## Probable sucrose-phosphate synthase 5 (SPS5) in Oryza sativa [Q53JI9]

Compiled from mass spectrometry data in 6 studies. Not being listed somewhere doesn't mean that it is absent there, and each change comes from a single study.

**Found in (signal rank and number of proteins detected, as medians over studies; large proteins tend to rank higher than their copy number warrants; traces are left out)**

- leaf (Oryza sativa with Magnaporthe oryzae) [#720 of 2300 (1 study)]
- leaf [#1200 of 6200 (5 studies, 340 to 4700)]
- seed [#1700 of 6000 (1 study)]

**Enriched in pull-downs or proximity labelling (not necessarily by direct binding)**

- pull-down from GPX1-overexpressing line vs wild type — pull-downs from native extracts of 2-week-old rice seedlings — 3.8-fold (n=3)